Caenorhabditis elegans C05C8.2, KRR1 small subunit processome component [O16311]

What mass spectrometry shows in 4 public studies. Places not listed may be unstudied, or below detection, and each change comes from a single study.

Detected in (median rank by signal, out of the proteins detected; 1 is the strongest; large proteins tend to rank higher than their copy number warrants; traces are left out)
- whole body	no. 2400 of 5100 (2 studies, 2100 to 2700)
- young adult	no. 2700 of 5400 (1 study)
- whole organism	no. 2300 of 3800 (1 study)

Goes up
- whole adult Caenorhabditis elegans worms fed E. coli HT115 | ncl-1 RNAi vs control RNAi at adult day 6 | 1.8× (n=5)

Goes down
- whole adult Caenorhabditis elegans worms fed E. coli HT115 | tif-1A RNAi vs control RNAi at adult day 12 | 3× (n=5)